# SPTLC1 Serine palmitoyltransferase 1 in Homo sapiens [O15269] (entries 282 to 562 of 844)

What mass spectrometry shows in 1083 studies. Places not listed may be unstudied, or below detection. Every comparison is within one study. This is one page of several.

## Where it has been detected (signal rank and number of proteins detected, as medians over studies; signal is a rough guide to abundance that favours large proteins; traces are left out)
• BEAS-2B cells; rank 1700 of 5100 (2 studies, 1300 to 2100)
• bronchial epithelial cells (Homo sapiens with Severe acute respiratory syndrome-related coronavirus); rank 1700 of 5400 (1 study)
• 22Rv1 cells; rank 1800 of 5600 (6 studies, 1200 to 2200)
• AGS cells; rank 1700 of 5300 (3 studies, 1500 to 2300)
• iPSC-derived cardiomyocytes; rank 1900 of 6200 (5 studies, 790 to 3400)
• breast tumor; rank 1600 of 4400 (6 studies, 1200 to 2100)
• CD8+ T cells; rank 1300 of 2900 (1 study)
• UPMD2 cells; rank 1300 of 3200 (1 study)
• SET-2 cells; rank 1800 of 5900 (1 study)
• THP-1 cells; rank 1800 of 5900 (13 studies, middle half 1600 to 2400)
• MDA-MB-468 cells; rank 2000 of 6700 (3 studies, 1300 to 2000)
• Tig120 fibroblasts; rank 1400 of 3500 (1 study)
• entorhinal cortex; rank 1700 of 4800 (1 study)
• DU145 cells; rank 1900 of 6200 (2 studies, 1700 to 2000)
• D283 Med cells; rank 2400 of 9600 (1 study)
• SIG-M5 cells; rank 1800 of 5800 (1 study)
• HMC3 cells; rank 2200 of 8100 (2 studies, 780 to 3600)
• Caco-2 cells; rank 1700 of 4900 (4 studies, 1200 to 3200)
• HT-29 cells; rank 2100 of 7100 (6 studies, 740 to 2800)
• mesenchymal stem cells; rank 1700 of 4800 (4 studies, 1200 to 2500)
• HAP1 cells; rank 2100 of 7100 (11 studies, middle half 1800 to 2300)
• kidney cortex; rank 1900 of 6200 (1 study)
• OKF6/TERT1 cells; rank 1600 of 4100 (1 study)
• breast; rank 1900 of 5900 (3 studies, 1800 to 3900)
• RPE1 cells; rank 1700 of 4600 (3 studies, 410 to 2200)
• MD55A3 cells; rank 2200 of 7700 (1 study)
• jejunal enteroids; rank 2000 of 6700 (1 study)
• pericytes (Homo sapiens with Human immunodeficiency virus 1 with Severe acute respiratory syndrome coronavirus 2); rank 2000 of 6500 (1 study)
• intrahepatic cholangiocarcinoma cell lines; rank 1300 of 2700 (1 study)
• ME-1 cells; rank 1900 of 5800 (1 study)
• pleura; rank 1800 of 5500 (1 study)
• bone marrow mesenchymal stem cells; rank 1800 of 5500 (2 studies, 840 to 2800)
• renal proximal tubular epithelial cells; rank 2200 of 7500 (1 study)
• OCI-AML3 cells; rank 1600 of 4300 (3 studies, 1000 to 2500)
• BT-20 cells; rank 1900 of 6000 (2 studies, 1800 to 2100)
• NCI-H660 cells; rank 2400 of 9500 (1 study)
• hESC-derived organoids; rank 2100 of 7200 (1 study)
• NB4 cells; rank 1700 of 4900 (2 studies, 1700 to 1800)
• AC16 cells; rank 2000 of 6500 (2 studies, 1800 to 2200)
• skull; rank 1600 of 4200 (2 studies, 1200 to 2000)
• bone marrow mesenchymal progenitor cells; rank 1500 of 3500 (1 study)
• DLD-1 cells; rank 1600 of 4200 (8 studies, middle half 1400 to 2000)
• MRC-5 cells; rank 1700 of 4700 (2 studies, 1300 to 2100)
• GAMG cells; rank 2100 of 7000 (2 studies, 1600 to 2600)
• KCNR cells; rank 2300 of 8700 (1 study)
• renal proximal tubular epithelial cells (Homo sapiens with BK polyomavirus); rank 2200 of 7500 (1 study)
• A673 cells; rank 1900 of 5900 (2 studies, 1700 to 2200)
• blood; rank 1500 of 3400 (1 study)
• Huh7 cells (Homo sapiens with Severe acute respiratory syndrome coronavirus 2); rank 1900 of 5900 (2 studies, 1200 to 2700)
• OCI-AML2 cells; rank 1800 of 5200 (2 studies, 1700 to 2000)
• skeletal muscle myotubes; rank 1500 of 3400 (2 studies, 1400 to 1500)
• HEK293T cells; rank 1900 of 5600 (39 studies, middle half 1400 to 2600)
• stem cell-derived cerebral organoids; rank 1900 of 5600 (1 study)
• myoblasts (Homo sapiens with Zika virus); rank 1500 of 3300 (1 study)
• 92-1 cells; rank 1400 of 2900 (1 study)
• HCCLM3 cells; rank 2000 of 5800 (1 study)
• differentiated neural progenitor cells; rank 2000 of 5900 (1 study)
• MNT-1 cells; rank 1900 of 5800 (2 studies, 1000 to 2900)
• liver metastasis; rank 2200 of 7000 (1 study)
• GSC456 glioblastoma stem cells; rank 2200 of 7000 (1 study)
• monocyte-derived macrophages; rank 1800 of 5000 (8 studies, middle half 1800 to 2100)
• monocyte-derived mature dendritic cells; rank 1600 of 3900 (1 study)
• tumor; rank 2000 of 6200 (1 study)
• NUGC cells; rank 1200 of 2200 (1 study)
• bone marrow stromal stem cells; rank 1600 of 3700 (1 study)
• pericytes (Homo sapiens with Severe acute respiratory syndrome coronavirus 2); rank 2100 of 6500 (1 study)
• pancreatic ductal adenocarcinoma xenograft (Homo sapiens with Mus musculus); rank 1400 of 2800 (1 study)
• HK-2 cells (Homo sapiens with Severe acute respiratory syndrome coronavirus 2); rank 1700 of 4300 (1 study)
• Jurkat cells; rank 2100 of 6300 (14 studies, middle half 1700 to 2600)
• prostate cancer organoids; rank 2200 of 7100 (1 study)
• U1 cells (Homo sapiens with Human immunodeficiency virus 1); rank 2100 of 6400 (1 study)
• OE33 cells; rank 1800 of 4600 (2 studies, 1400 to 2100)
• BT-474 cells; rank 2300 of 7700 (2 studies, 1600 to 3000)
• myoblasts; rank 1500 of 3400 (1 study)
• iPS cells; rank 1600 of 3800 (4 studies, 1500 to 2500)
• cholangiocytes; rank 2300 of 7500 (1 study)
• head and neck squamous cell carcinoma tumor; rank 2500 of 9200 (1 study)
• hTERT RPE-1 cells; rank 2200 of 7100 (3 studies, 2100 to 2300)
• B-ALL cells; rank 1100 of 1800 (1 study)
• QH cells; rank 1600 of 3500 (1 study)
• MV4-11 cells; rank 2100 of 6300 (6 studies, 770 to 2400)
• coronary artery smooth muscle cells; rank 1600 of 3600 (2 studies, 1400 to 1800)
• bronchial epithelial cells; rank 1800 of 4600 (2 studies, 1500 to 2100)
• iPSC-derived dopaminergic neurons; rank 2500 of 8800 (1 study)
• cancer cell lines; rank 2200 of 6900 (2 studies, 1600 to 2900)
• granulosa cells; rank 1700 of 4000 (4 studies, 970 to 2000)
• ovarian tumor; rank 2300 of 7300 (3 studies, 2000 to 2400)
• dermal microvascular endothelial cells; rank 2200 of 6700 (2 studies, 1900 to 2500)
• MUTZ-3 cells; rank 1700 of 4200 (1 study)
• monocytes; rank 1600 of 3400 (2 studies, 1500 to 1600)
• esophagus; rank 1600 of 3400 (5 studies, 1000 to 2200)
• OCI-AML5 cells; rank 2100 of 5900 (1 study)
• H226 cells; rank 1500 of 3100 (1 study)
• foreskin fibroblasts; rank 1500 of 3000 (3 studies, 1300 to 1800)
• SUM159PT cells; rank 2000 of 5600 (4 studies, 1200 to 2400)
• KBM-7 cells; rank 2300 of 7500 (1 study)
• HepG2 cells; rank 2100 of 6000 (20 studies, middle half 1600 to 2500)
• blood platelets; rank 1600 of 3700 (2 studies, 1600 to 1700)
• bone marrow plasma cells; rank 1800 of 4400 (2 studies, 1200 to 2400)
• ACH-3P cells; rank 1400 of 2600 (1 study)
• H4 neuroglioma cells; rank 1600 of 3500 (1 study)
• esophageal epithelium; rank 1400 of 2500 (1 study)
• hepatic progenitor cells; rank 1600 of 3400 (1 study)
• umbilical vein endothelial cells; rank 1800 of 4100 (6 studies, 930 to 2600)
• colon mucosa; rank 1900 of 4600 (2 studies, 1700 to 2000)
• HFE cells; rank 1100 of 1700 (1 study)
• meibomian gland carcinoma cells; rank 1700 of 3800 (1 study)
• 1411H cells; rank 1300 of 2100 (1 study)
• CD34+ bone marrow cells; rank 1800 of 4100 (1 study)
• HepAD38 cells; rank 1800 of 4400 (1 study)
• C-28/I2 cells; rank 1700 of 3800 (1 study)
• Caco-2 cells (Homo sapiens with Severe acute respiratory syndrome coronavirus 2); rank 2000 of 5100 (4 studies, 1200 to 2200)
• colon cancer cells; rank 2200 of 6100 (1 study)
• MDA-MB-231 cells; rank 1900 of 4700 (32 studies, middle half 1500 to 2300)
• H9 embryonic stem cells; rank 1900 of 4600 (1 study)
• NCI-H1568 cells; rank 2300 of 7200 (1 study)
• intestine; rank 1400 of 2600 (1 study)
• A375 cells; rank 2200 of 6000 (12 studies, middle half 1600 to 2800)
• Huh1 cells; rank 2100 of 5900 (2 studies, 2100 to 2200)
• U937 cells; rank 2100 of 5800 (5 studies, 1800 to 2200)
• urothelial cells (Homo sapiens with BK polyomavirus); rank 2400 of 7500 (1 study)
• adipose tissue mast cells; rank 1500 of 3000 (1 study)
• MOLM-13 cells; rank 2100 of 5800 (3 studies, 1600 to 3100)
• iPSC-derived cardiomyocyte differentiation culture; rank 1900 of 4400 (1 study)
• THP-1 macrophages; rank 2000 of 5200 (6 studies, 650 to 2900)
• adrenal gland; rank 2200 of 6300 (3 studies, 1700 to 2300)
• macrophages; rank 1700 of 3600 (2 studies, 1100 to 2200)
• liver spheroids; rank 2200 of 5900 (1 study)
• MRC-5 cells (Homo sapiens with Simian adenovirus Y25 with Severe acute respiratory syndrome coronavirus 2); rank 2200 of 5900 (1 study)
• SUIT-2 cells; rank 1300 of 2300 (2 studies, 1300 to 1400)
• A1847 cells; rank 1900 of 4400 (1 study)
• osteoblasts; rank 2400 of 7100 (1 study)
• retinal pigment epithelium; rank 2400 of 7100 (1 study)
• SK-N-SH cells (Homo sapiens with Severe acute respiratory syndrome coronavirus 2); rank 1900 of 4600 (1 study)
• peripheral blood mononuclear cells; rank 2200 of 6100 (4 studies, 1800 to 2600)
• intermediate monocytes; rank 1800 of 4100 (1 study)
• OCI-Ly1 cells; rank 2500 of 7900 (1 study)
• AC16 cells (Homo sapiens with Severe acute respiratory syndrome coronavirus 2); rank 1900 of 4400 (1 study)
• iPSC-derived midbrain progenitor cells; rank 2300 of 6700 (1 study)
• melanoma; rank 2400 of 7300 (3 studies, 2300 to 4300)
• 3D bone model; rank 1600 of 3300 (1 study)
• CHLA-266 cells; rank 1500 of 2700 (1 study)
• pancreatic stroma; rank 2100 of 5300 (1 study)
• H292 cells; rank 1200 of 1700 (1 study)
• Expi293F cells; rank 1700 of 3400 (1 study)
• lung; rank 2400 of 7300 (4 studies, 2000 to 2800)
• urothelial cells; rank 2500 of 7500 (1 study)
• iPSC-derived retinal pigment epithelium; rank 2500 of 7600 (1 study)
• JeKo-1 cells; rank 2100 of 5500 (1 study)
• THP-1 macrophages (Homo sapiens with Vaccinia virus); rank 2400 of 7200 (1 study)
• Ramos cells; rank 2100 of 5500 (4 studies, 1300 to 2800)
• stratum corneum; rank 1700 of 3500 (1 study)
• U2OS cells; rank 2200 of 5900 (16 studies, middle half 1900 to 2600)
• induced neurons; rank 2500 of 7600 (3 studies, 2100 to 4000)
• KM12 cells; rank 2100 of 5500 (2 studies, 1900 to 2400)
• SaOS-2 cells; rank 2100 of 5400 (2 studies, 1800 to 2400)
• OMM2.3 cells; rank 1700 of 3300 (1 study)
• cancer-associated fibroblasts; rank 2400 of 6700 (2 studies, 1700 to 3100)
• HCC1937 cells; rank 1800 of 4100 (1 study)
• internal thoracic artery endothelial cells; rank 1600 of 3000 (1 study)
• monocytes (Homo sapiens with Zika virus); rank 1500 of 2800 (1 study)
• UMRC-2 cells; rank 1400 of 2400 (1 study)
• HBEC3-KT cells; rank 2000 of 4600 (1 study)
• RT-112 cells; rank 1500 of 2600 (1 study)
• Merkel cell carcinoma xenograft tumor (Homo sapiens with Mus musculus); rank 3000 of 11000 (1 study)
• N/TERT keratinocytes; rank 2000 of 4700 (1 study)
• MO3.13 cells; rank 1300 of 2000 (3 studies, 880 to 2200)
• cerebral organoids; rank 2400 of 6800 (5 studies, 1700 to 3200)
• SK-HEP-1 cells; rank 1800 of 3600 (1 study)
• LNCaP cells; rank 2300 of 6100 (6 studies, 1500 to 3000)
• ERα-CALUX cells; rank 2000 of 4700 (1 study)
• luminal progenitor cells; rank 2200 of 5800 (1 study)
• ovarian clear cell carcinoma cells; rank 2300 of 6100 (1 study)
• pancreatic tumor; rank 2600 of 7600 (3 studies, 1600 to 2800)
• iPSC-derived microglia; rank 2400 of 6700 (2 studies, 2300 to 2600)
• 2-cell embryo; rank 2300 of 6100 (1 study)
• NBL-S cells; rank 1800 of 3900 (1 study)
• NB1 cells; rank 2700 of 8300 (2 studies, 2100 to 3200)
• lymphoblastoid cells; rank 1800 of 3600 (2 studies, 1500 to 2000)
• glioblastoma stem cells; rank 1600 of 2900 (2 studies, 1100 to 2100)
• SK-N-BE(2) cells; rank 2400 of 6600 (2 studies, 2300 to 2500)
• colorectal tumor; rank 2300 of 6100 (3 studies)
• SK-MEL-28 cells; rank 3100 of 11000 (1 study)
• neutrophils; rank 1900 of 3900 (2 studies, 1700 to 2100)
• RCC4 cells; rank 2400 of 6300 (1 study)
• LUHMES cells; rank 2100 of 4700 (2 studies, 1500 to 2600)
• transplanted colon organoids; rank 2000 of 4700 (1 study)
• kidney organoids; rank 1900 of 3800 (2 studies, 1600 to 2100)
• glioma stem cells; rank 2500 of 7000 (3 studies, 1800 to 5400)
• thyroid gland; rank 1900 of 4100 (2 studies, 1900 to 2000)
• H4 cells; rank 2200 of 5100 (1 study)
• microglia; rank 2600 of 7200 (1 study)
• HD-MB03 cells; rank 2000 of 4300 (2 studies, 1500 to 2500)
• SGBS preadipocytes; rank 1500 of 2600 (1 study)
• nasal mucosa; rank 1900 of 4000 (1 study)
• COR-L24 cells; rank 2800 of 8500 (1 study)
• 451Lu cells; rank 1900 of 4000 (1 study)
• adipose-derived stem cells; rank 1700 of 3100 (1 study)
• CuFi-5 cells; rank 1800 of 3700 (1 study)
• iPSC-derived astrocytes (Homo sapiens with JC polyomavirus); rank 2700 of 7600 (1 study)
• BE(2)-C cells; rank 2300 of 5400 (2 studies, 2100 to 2500)
• ACHN cells; rank 1800 of 3400 (1 study)
• Huh7 xenograft tumor (Homo sapiens with Mus musculus); rank 2000 of 4400 (1 study)
• VL-17A cells; rank 2400 of 6100 (1 study)
• H1688 cells; rank 1400 of 2200 (1 study)
• A2780 cells; rank 2700 of 7600 (2 studies, 1900 to 3400)
• SiHa cells (Homo sapiens with Human papillomavirus type 16); rank 1900 of 3900 (1 study)
• brown adipocytes; rank 1700 of 3100 (1 study)
• EBC-1 cells; rank 2200 of 5000 (2 studies, 2000 to 2400)
• NALM-6 cells; rank 2800 of 8100 (1 study)
• neural stem cell spheroids; rank 1600 of 2600 (1 study)
• KMS-34 cells; rank 2100 of 4700 (1 study)
• SK-N-SH cells; rank 1800 of 3300 (1 study)
• pancreatic islets; rank 2400 of 5800 (2 studies, 1500 to 3200)
• U251 cells; rank 2300 of 5400 (3 studies, 1700 to 2500)
• platelets; rank 1900 of 3500 (3 studies, 1600 to 2200)
• LPS141 cells; rank 2600 of 6600 (1 study)
• CFPAC-1 cells; rank 1500 of 2300 (1 study)
• EOL-1 cells; rank 2400 of 5900 (1 study)
• skin-derived mast cells; rank 2000 of 4100 (1 study)
• SK-OV-3 cells; rank 2100 of 4400 (4 studies, 1400 to 2700)
• olfactory neuroepithelial cells; rank 1700 of 2900 (1 study)
• ChiPS4 cells; rank 2000 of 3900 (1 study)
• colorectal adenoma; rank 2300 of 5200 (2 studies, 1900 to 2700)
• DKFZ-BT66 cells; rank 2400 of 5700 (1 study)
• T cells; rank 2100 of 4400 (5 studies, 1300 to 2500)
• Ewing sarcoma xenograft tumors (Homo sapiens with Mus musculus); rank 2400 of 5600 (1 study)
• endometrium; rank 2000 of 4000 (1 study)
• SEM cells; rank 2900 of 8100 (1 study)
• kidney tubules; rank 2200 of 5000 (1 study)
• NCI-H1650 cells; rank 1900 of 3300 (1 study)
• urine; rank 1500 of 2300 (1 study)
• iPSC-derived macrophages; rank 2200 of 4500 (4 studies, 750 to 2600)
• midbrain organoids; rank 2600 of 6300 (1 study)
• 143B cells; rank 2200 of 4500 (1 study)
• WaGa cells (Homo sapiens with Merkel cell polyomavirus); rank 2100 of 4200 (1 study)
• T-REx-293 cells; rank 2700 of 7100 (2 studies, 2500 to 3000)
• SKM-1 cells; rank 2500 of 6000 (1 study)
• MOLT-4 cells; rank 2400 of 5600 (2 studies, 2200 to 2700)
• skin; rank 2000 of 3700 (7 studies, 970 to 2500)
• THP-1 cells (Homo sapiens with Semliki Forest virus); rank 2300 of 4900 (1 study)
• Hs 766T cells; rank 1700 of 2700 (1 study)
• placenta; rank 1700 of 2500 (1 study)
• PNT1A cells; rank 2400 of 5300 (1 study)
• osteosarcoma cells; rank 2800 of 7100 (1 study)
• PL-21 cells; rank 2500 of 5700 (1 study)
• intracellular in epithelial cells (Pseudomonas aeruginosa with Homo sapiens); rank 2200 of 4200 (1 study)
• pancreas; rank 2600 of 6200 (3 studies, 2200 to 4300)
• BJ fibroblasts; rank 1700 of 2500 (1 study)
• UM-UC-3 cells; rank 2100 of 4100 (2 studies, 2100 to 2200)
• NLF cells; rank 2000 of 3600 (1 study)
• podocytes; rank 1800 of 2900 (1 study)
• RS4;11 cells; rank 2600 of 5800 (1 study)
• cultured breast cell line; rank 2800 of 6900 (1 study)
• tonsil; rank 2400 of 5000 (1 study)
• A375R cells; rank 2500 of 5600 (1 study)
• skin mast cells; rank 1800 of 2900 (1 study)
• HFF cells infected with parasites (Toxoplasma gondii with Homo sapiens); rank 2100 of 4000 (1 study)
• neuroblastoma cells; rank 2100 of 3800 (1 study)
• iPSC-derived midbrain dopaminergic neurons; rank 2800 of 6800 (2 studies, 1900 to 3600)
• SK-N-SH cells (Homo sapiens with Japanese encephalitis virus); rank 1900 of 3200 (1 study)
• medulloblastoma tumor; rank 3100 of 8300 (1 study)
• MelJuSo cells; rank 2400 of 5000 (2 studies, 2400 to 2500)
• peripheral blood leukocytes; rank 2200 of 4100 (1 study)
• SQ20B cells; rank 2000 of 3200 (1 study)
• Purkinje cells; rank 2000 of 3400 (1 study)
• kidney; rank 2400 of 4700 (2 studies, 2000 to 2700)
• epithelium overlying fibroblastic foci; rank 1700 of 2500 (1 study)
• HPDE cells; rank 1700 of 2500 (1 study)
• UPMM2 cells; rank 1900 of 3000 (1 study)
• LNCaP AI cells; rank 2800 of 6700 (1 study)
• double-positive cells; rank 2600 of 5800 (1 study)
• small airway; rank 1800 of 2600 (1 study)
• craniopharyngioma; rank 2100 of 3600 (1 study)
• muscle-tendon tissue; rank 1900 of 3000 (1 study)
• Flp-In 293 cells; rank 3100 of 7700 (1 study)
• pancreatic tumor epithelium; rank 2000 of 3200 (1 study)
• adipocytes; rank 2100 of 3700 (2 studies, 1600 to 2700)
• CaOV3 cells; rank 2500 of 5000 (1 study)
• SK-N-BE(2) cells (Homo sapiens with Human alphaherpesvirus 3); rank 2600 of 5600 (1 study)
• giant cell tumor of bone cells; rank 3000 of 7000 (1 study)